# manA, Mannose-6-phosphate isomerase, Escherichia coli [P00946]

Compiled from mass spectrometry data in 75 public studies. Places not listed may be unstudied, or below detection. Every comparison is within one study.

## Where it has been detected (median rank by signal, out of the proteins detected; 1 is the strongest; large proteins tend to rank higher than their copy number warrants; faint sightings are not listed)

biofilm	rank 480 of 2100 (2 studies, 420 to 550)
cultured cells	rank 440 of 1700 (66 studies, middle half 380 to 560)
cultured cells (Escherichia coli with Eggerthella lenta)	rank 410 of 1300 (1 study)
cultured cells (Escherichia coli with Escherichia virus T7)	rank 610 of 2700 (1 study)
adhered cells	rank 400 of 1000 (1 study)
cultured cells (Escherichia coli with Piromyces finnis)	rank 500 of 1600 (1 study)
cultured cells (Escherichia coli with Escherichia phage hildybeyeler)	rank 680 of 2400 (1 study)
SNU-C5 cells (Homo sapiens with Escherichia coli)	rank 6100 of 9100 (1 study)

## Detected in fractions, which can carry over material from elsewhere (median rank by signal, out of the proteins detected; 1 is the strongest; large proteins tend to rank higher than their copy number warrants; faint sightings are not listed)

cultured cells, Tris-soluble fraction	rank 190 of 830 (1 study)
cultured cells, soluble fraction	rank 460 of 2100 (1 study)
culture medium (Escherichia phage lambda with Escherichia coli)	rank 430 of 1500 (1 study)

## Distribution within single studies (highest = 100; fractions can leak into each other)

fractions of cultured cells: Tris-soluble fraction 100

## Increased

tusA deletion vs wild type — Escherichia coli BW25113 cells grown anaerobically in LB with nitrate — 1.5-fold (n=3)
evolved K4Me1 vs K4e parental strain — engineered formatotrophic Escherichia coli K4 strains — 1.6-fold (n=3)

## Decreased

periplasmic hGH production (DsbA signal peptide) vs empty vector — Escherichia coli W3110 Δrha cells carrying a rhamnose-inducible expression vector, grown in LB — quantified only in empty vector (n=3)
periplasmic hGH production (Hbp signal peptide) vs empty vector — Escherichia coli W3110 Δrha cells carrying a rhamnose-inducible expression vector, grown in LB — 2.9-fold (n=3)
periplasmic hGH production (OmpA signal peptide) vs empty vector — Escherichia coli W3110 Δrha cells carrying a rhamnose-inducible expression vector, grown in LB — 15-fold (n=3)
periplasmic hGH production (PhoA signal peptide) vs empty vector — Escherichia coli W3110 Δrha cells carrying a rhamnose-inducible expression vector, grown in LB — 5.4-fold (n=3)
aerobic vs anaerobic growth, wild type — uropathogenic Escherichia coli CFT073 cells grown in MOPS glucose minimal medium — 1.6-fold (n=3)
aerobic vs anaerobic growth, wild type — Escherichia coli K-12 MG1655 cells grown in MOPS glucose minimal medium — 1.5-fold (n=3)
nitroxoline-resistant mutant M10 vs wild type — Escherichia coli ATCC 25922 grown to early stationary phase in Mueller-Hinton broth — 2.1-fold (n=4)
0.5 mM IPTG vs no IPTG, phaB plasmid — engineered E. coli strain MX203 cultures — 1.9-fold (n=3)

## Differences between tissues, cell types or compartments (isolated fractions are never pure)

Tris/Triton X-100-soluble fraction vs Tris-soluble fraction — Escherichia coli K-12 MG1655 cells grown in LB to early stationary phase — quantified only in Tris-soluble (n=3)